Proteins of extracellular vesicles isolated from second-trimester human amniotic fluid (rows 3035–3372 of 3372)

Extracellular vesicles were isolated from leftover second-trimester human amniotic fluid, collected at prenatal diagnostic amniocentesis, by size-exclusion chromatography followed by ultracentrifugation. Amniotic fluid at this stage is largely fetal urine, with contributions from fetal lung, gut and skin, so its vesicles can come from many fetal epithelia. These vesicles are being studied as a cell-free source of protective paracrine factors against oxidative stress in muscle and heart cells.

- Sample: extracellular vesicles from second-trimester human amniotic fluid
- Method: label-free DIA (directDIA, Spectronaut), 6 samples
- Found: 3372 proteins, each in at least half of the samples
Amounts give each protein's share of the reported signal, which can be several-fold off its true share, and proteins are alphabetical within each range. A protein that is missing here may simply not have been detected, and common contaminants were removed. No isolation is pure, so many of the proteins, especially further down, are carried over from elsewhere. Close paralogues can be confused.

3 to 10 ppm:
ACOT7: known location: cytoplasm and cytosol; APOBEC2; APOC4: known location: secreted; CPTP: known location: cytoplasm and cytosol; DHX15: known location: nucleus and nucleolus; EIF4A3: known location: nucleus and cytoplasm; ERGIC1: known location: endoplasmic reticulum and Golgi; FCHSD1: known location: cytoplasm and perikaryon; FSTL1: known location: secreted; FTCD: known location: cytoplasm and cytosol; KCNAB2: known location: cytoplasm and membrane; LCN2: known location: secreted and cytoplasmic granule lumen; MARK3; MEGF8: known location: membrane; MPDU1: known location: membrane; MRC1: known location: endosome membrane and cell membrane; NFKB1: known location: cytoplasm and nucleus; NHERF4: known location: cell membrane and cytoplasm; NLRP2: known location: cytoplasm; NUBP2: known location: nucleus and cytoplasm; OSBPL10: known location: cytoplasm and cytoskeleton; OSBPL2: known location: cytoplasm and cytosol; PACS2: known location: endoplasmic reticulum and mitochondrion; PSMC4: known location: cytoplasm and nucleus; PTPRK: known location: cell junction and adherens junction; RICTOR: known location: cell membrane and endoplasmic reticulum.
RIPOR2: known location: cytoplasm and cytoskeleton; RTKN; SCYL1: known location: cytoplasm and cytoskeleton; SETDB1: known location: nucleus and cytoplasm; SRP72: known location: cytoplasm and endoplasmic reticulum; STXBP4: known location: cytoplasm; SYTL5: known location: membrane; TRIM15; TRIP12: known location: nucleus and nucleoplasm; TSC2: known location: lysosome and cytoplasm; UBQLN2: known location: cytoplasm and nucleus; UNC93B1: known location: endoplasmic reticulum and endosome; USP8: known location: cytoplasm and nucleus; VBP1: known location: cytoplasm and nucleus; VPS11: known location: endosome and late endosome membrane; ZNF185: known location: cytoplasm and cytoskeleton.

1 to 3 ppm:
ABAT: known location: mitochondrion; ABCA12: known location: cytoplasmic vesicle and secretory vesicle membrane; ABCC1: known location: cell membrane and basolateral cell membrane; ABCD4: known location: endoplasmic reticulum and lysosome; ABI3BP: known location: secreted; ACAA1: known location: peroxisome; ACAA2: known location: mitochondrion; ACSL1: known location: mitochondrion and peroxisome; ADAM28: known location: cell membrane and secreted; ADGRG1: known location: cell membrane and secreted; ADGRV1: known location: cell membrane and cell projection; AGAP1: known location: cytoplasm; AIFM1: known location: mitochondrion and cytoplasm; AKT2: known location: cytoplasm and nucleus; AMIGO2: known location: cell membrane and nucleus.
ANGPTL6: known location: secreted; ANKH: known location: cell membrane; ANKS6: known location: cell projection and cilium; AP1G2: known location: Golgi and cytoplasmic vesicle membrane; ARHGAP29; ARHGAP4: known location: cytoplasm; ARHGAP44: known location: cell projection and dendritic spine; ARHGAP5: known location: cytoplasm and cell membrane; ARHGEF11: known location: cytoplasm and membrane; ARHGEF40: known location: cytoplasm; ARPIN: known location: cell projection and lamellipodium; ASCC2: known location: nucleus; ASCC3: known location: nucleus and cytoplasm; ASMTL; ASPH: known location: endoplasmic reticulum and sarcoplasmic reticulum membrane.
ATP10B; ATP6V1B1: known location: apical cell membrane and basolateral cell membrane; ATP8A1: known location: cytoplasmic vesicle and secretory vesicle; BBS5: known location: cell projection and cilium membrane; BRCC3: known location: nucleus and cytoplasm; BUD31: known location: nucleus; C8orf82; CADPS2: known location: cytoplasmic vesicle membrane and synapse; CALD1: known location: cytoplasm and cytoskeleton; CAMKV: known location: cell membrane and cytoplasmic vesicle membrane; CASP10; CAV2: known location: nucleus and cytoplasm; CD163: known location: secreted and cell membrane; CDH13: known location: cell membrane and cytoplasm; CDH15: known location: cell membrane.
CDK5RAP3: known location: endoplasmic reticulum and cytoplasm; CEP104: known location: cell projection and cilium; CFL2: known location: nucleus and cytoplasm; CFLAR; CHKA: known location: cytoplasm and cytosol; CHRDL1: known location: secreted; CHST12: known location: Golgi; CHST7: known location: Golgi; CLTRN: known location: cell membrane; COL14A1: known location: secreted and extracellular space; COL4A1: known location: secreted and extracellular space; COLGALT1: known location: endoplasmic reticulum; COMMD9: known location: nucleus and cytoplasmic vesicle; COPS7A: known location: cytoplasm and nucleus; CPE: known location: cytoplasmic vesicle and secretory vesicle.
CPT2: known location: mitochondrion; CRADD: known location: cytoplasm and nucleus; CUEDC1; CUZD1: known location: zymogen granule membrane; CYBB: known location: cell membrane; CYP2S1: known location: endoplasmic reticulum and microsome membrane; DAB2IP: known location: cytoplasm and cell membrane; DAD1: known location: endoplasmic reticulum; DCDC2: known location: cell projection and cilium; DCTPP1: known location: mitochondrion and nucleus; DENND10: known location: late endosome; DGKQ: known location: cytoplasm and cytosol; DHX29: known location: cytoplasm; DNAJB13: known location: cell projection and cilium; DNASE1: known location: secreted and zymogen granule.
DNM1L: known location: cytoplasm and cytosol; DOCK2: known location: endomembrane system and cytoplasm; DOCK7: known location: cell projection and axon; DOP1A: known location: Golgi; DYNC1LI2: known location: cytoplasm and cytoskeleton; DYNC2I1: known location: cell projection and cilium; EHBP1: known location: cytoplasm and membrane; EIF2AK2: known location: cytoplasm and nucleus; EIF2S2: known location: cytoplasm and cytosol; EIF3K: known location: nucleus and cytoplasm; EIF5B: known location: cytoplasm; ELP3: known location: cytoplasm and nucleus; ENPP2: known location: secreted; EPB41L2: known location: cytoplasm and cytoskeleton; EPB41L4B: known location: cytoplasm and cell junction.
ERBIN: known location: cell junction and hemidesmosome; EXOC3L4; FAM3B: known location: secreted; FAM91A1: known location: Golgi and cytoplasmic vesicle; FCGR1A: known location: cell membrane; FER: known location: cytoplasm and cytoskeleton; FLAD1: known location: mitochondrion and cytoplasm; FMNL1: known location: cytoplasm and cell membrane; FREM2: known location: cell membrane; FRMD6: known location: cytoplasm and cell membrane; FRY: known location: cytoplasm and cytoskeleton; FUT8: known location: Golgi; GAK: known location: cytoplasm and perinuclear region; GAS7: known location: cytoplasm; GBF1: known location: Golgi and endoplasmic reticulum.
GCNT4: known location: Golgi; GDPD3: known location: membrane and cytoplasm; GIT1: known location: cytoplasm and synapse; GOLGA8A/GOLGA8B: known location: Golgi; GOLM1: known location: Golgi; GOLPH3L: known location: Golgi; GPLD1: known location: secreted; GSTCD: known location: cytoplasm; GSTT2/GSTT2B: known location: cytoplasm and cytosol; H0YL77 (Uncharacterized protein); HCK: known location: lysosome and membrane; HEATR5A; HECTD3: known location: cytoplasm and perinuclear region; HIF1AN: known location: nucleus and cytoplasm; HKDC1: known location: cytoplasm and mitochondrion.
HLA-G: known location: cell membrane and endoplasmic reticulum; HMGCL: known location: mitochondrion and peroxisome; HNRNPR: known location: nucleus and microsome; HP: known location: secreted; HTRA4: known location: secreted; HTT: known location: cytoplasm and nucleus; HUWE1: known location: cytoplasm and nucleus; IFIT5: known location: cell projection and ruffle membrane; IFNAR1: known location: cell membrane and late endosome; IFNGR1: known location: cell membrane; IGHD: known location: secreted and cell membrane; IGKV1-39/IGKV1D-39: known location: secreted and cell membrane; IL1R2: known location: secreted and cell membrane; INPP4B; INPPL1: known location: cytoplasm and cytosol.
IPO7: known location: cytoplasm and nucleus; ITGAM: known location: cell membrane and membrane raft; ITGAX: known location: membrane; ITGB3: known location: cell membrane and cell projection; JAK2: known location: endomembrane system and cytoplasm; KHSRP: known location: nucleus and cytoplasm; KIF14: known location: nucleus and cytoplasm; KNDC1: known location: cell projection and dendrite; KRTDAP: known location: secreted; KYNU: known location: cytoplasm and cytosol; LGALS9B/LGALS9C; LIPG: known location: secreted; LIPK: known location: secreted; LIPN: known location: secreted; LMO7.
LNX1: known location: cytoplasm; LPGAT1: known location: endoplasmic reticulum; LRRC15: known location: cell membrane; LSAMP: known location: cell membrane; MADD: known location: cell membrane and cytoplasm; MALT1: known location: cytoplasm and perinuclear region; MAN2C1: known location: cytoplasm; MAP3K7: known location: cytoplasm and cell membrane; MATN3: known location: secreted; MCAM: known location: membrane; MGAT5: known location: Golgi and secreted; MLF2: known location: cytoplasm and nucleus; MMP7: known location: secreted and extracellular space; MOV10: known location: cytoplasm and p-body; MPO: known location: lysosome.
MRAS: known location: cell membrane; MRC2: known location: membrane; MROH1: known location: lysosome; MTMR12: known location: cytoplasm and sarcoplasmic reticulum; MUC7: known location: secreted; MYL3; MYO18A: known location: Golgi and cytoplasm; MYO1G: known location: cell membrane and cell projection; MYO5A; MYO5C; MYRFL: known location: membrane; N4BP1: known location: cytoplasm and cytosol; NDUFS2: known location: mitochondrion; NDUFS3: known location: mitochondrion; NEO1: known location: cell membrane.
NGEF: known location: cytoplasm and membrane; NLN: known location: mitochondrion and cytoplasm; NOS2: known location: cytoplasm and cytosol; NOTCH2: known location: cell membrane and nucleus; NPHP3: known location: cell projection and cilium; NPHP4: known location: cytoplasm and cytoskeleton; NPM1: known location: nucleus and nucleolus; NRBP1: known location: cytoplasm and cell cortex; OAS1: known location: cytoplasm and mitochondrion; OLFML2A: known location: secreted; OTULIN: known location: cytoplasm; PAPSS1; PARP4: known location: cytoplasm and nucleus; PARVB: known location: cell junction and focal adhesion; PCSK9: known location: cytoplasm and secreted.
PDE10A: known location: cytoplasm and cytosol; PDE8B; PGRMC1: known location: microsome membrane and smooth endoplasmic reticulum membrane; PHB1: known location: mitochondrion and nucleus; PHB2: known location: mitochondrion and cytoplasm; PHLDA2: known location: cytoplasm and membrane; PIEZO1: known location: endoplasmic reticulum and cell membrane; PIK3C2A: known location: cell membrane and cytoplasmic vesicle; PIK3R4: known location: late endosome and cytoplasmic vesicle; PKD2: known location: cell projection and cilium membrane; PKP4: known location: cell junction and desmosome; PLA2G4A: known location: cytoplasm and Golgi; PLCG1: known location: cell projection and lamellipodium; PLEKHA5: known location: cytoplasm; PLEKHG6: known location: cell projection and microvillus.
PLEKHN1: known location: cell membrane and mitochondrion; PLXNA1: known location: cell membrane; PLXNA2: known location: cell membrane; PLXND1: known location: cell membrane and cell projection; PNLIPRP1: known location: secreted; POMGNT1: known location: Golgi; PPP1R14B: known location: cytoplasm; PPP6R3: known location: cytoplasm and nucleus; PRC1: known location: nucleus and cytoplasm; PRELP: known location: secreted and extracellular space; PRPF8: known location: nucleus; PSG2: known location: secreted; PSG9: known location: secreted; PSMD7; PTPN12: known location: cytoplasm and cell junction.
PTPRC: known location: cell membrane and membrane raft; PTPRE: known location: cell membrane and cytoplasm; PTPRS: known location: cell membrane and cell projection; PYCR3: known location: cytoplasm; RAB3IP: known location: cytoplasm and nucleus; RABGAP1: known location: cytoplasm and cytosol; RABGEF1: known location: cytoplasm and early endosome; RAI14: known location: cytoplasm and cytoskeleton; RALGPS2: known location: cytoplasm and cell membrane; RAP1GAP: known location: Golgi; RAPGEF1: known location: early endosome; RAPGEF3: known location: endomembrane system; RECK: known location: cell membrane; REG1A: known location: secreted; RELCH: known location: recycling endosome and Golgi.
RIN3: known location: cytoplasm and cytoplasmic vesicle; RNASEL: known location: cytoplasm and mitochondrion; ROBO2: known location: membrane; RPGR: known location: cytoplasm and cytoskeleton; SCRIB: known location: cell membrane and cell junction; SCUBE1: known location: secreted and cell membrane; SDC4: known location: membrane and secreted; SDF4: known location: Golgi and cytoplasm; SEMA3D: known location: secreted; SFPQ: known location: nucleus and cytoplasm; SFTPD: known location: secreted and extracellular space; SH3PXD2A: known location: cytoplasm and cell projection; SH3RF2: known location: nucleus; SHC1: known location: cytoplasm and cell junction; SLC12A3: known location: cell membrane and apical cell membrane.
SLC25A1: known location: mitochondrion; SLC25A3: known location: mitochondrion; SLC37A4: known location: endoplasmic reticulum; SLC44A5: known location: cell membrane; SLC4A1: known location: cell membrane and basolateral cell membrane; SLC52A3: known location: apical cell membrane and cell membrane; SLIT2: known location: secreted; SPAG9: known location: cytoplasm and perinuclear region; SRR; STX11: known location: membrane and Golgi; STX1A: known location: cytoplasmic vesicle and secretory vesicle; SULF2: known location: endoplasmic reticulum and Golgi; SVIL: known location: cell membrane and cytoplasm; SYAP1: known location: cytoplasm and perinuclear region; TBCE: known location: cytoplasm and cytoskeleton.
TFPI: known location: secreted and microsome membrane; TIGAR: known location: cytoplasm and nucleus; TMX1: known location: endoplasmic reticulum and mitochondrion; TNFAIP2; TNPO2: known location: cytoplasm and nucleus; TNPO3: known location: nucleus and cytoplasm; TPP2: known location: cytoplasm and nucleus; TPPP: known location: Golgi and cytoplasm; TRAPPC2/TRAPPC2B: known location: cytoplasm and perinuclear region; TRIM16: known location: cytoplasm; TRIM26: known location: cytoplasm and nucleus; TUBAL3: known location: cytoplasm and cytoskeleton; TYRO3: known location: cell membrane; UBE3C; UBR4: known location: cytoplasm and cytoskeleton.
UGT2B17: known location: endoplasmic reticulum; UMAD1; USP15: known location: cytoplasm and nucleus; VARS1; VDAC2: known location: mitochondrion and membrane; VPS45: known location: Golgi and endosome membrane; WDR6: known location: cytoplasm; WIPF3: known location: cytoplasm; ZMYND10: known location: cytoplasm and cytoskeleton; ZZEF1.

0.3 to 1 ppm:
TUBGCP2: known location: cytoplasm and cytoskeleton.